**Chlamydomonas reinhardtii RSP9, Radial Spoke Protein 9___(1 of 1) PTHR22069 - MITOCHONDRIAL RIBOSOMAL PROTEIN S18**

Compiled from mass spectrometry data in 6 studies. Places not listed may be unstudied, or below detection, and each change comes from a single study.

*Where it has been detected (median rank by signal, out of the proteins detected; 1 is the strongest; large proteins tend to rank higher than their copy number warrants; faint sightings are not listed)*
- cultured cells: rank 1200 of 3000 (5 studies, 930 to 2700)

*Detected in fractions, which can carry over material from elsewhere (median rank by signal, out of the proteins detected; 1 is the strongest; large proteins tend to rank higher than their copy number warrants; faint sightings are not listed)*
- cilia: rank 23 of 940 (1 study)
- cultured cells, cilia: rank 93 of 820 (1 study)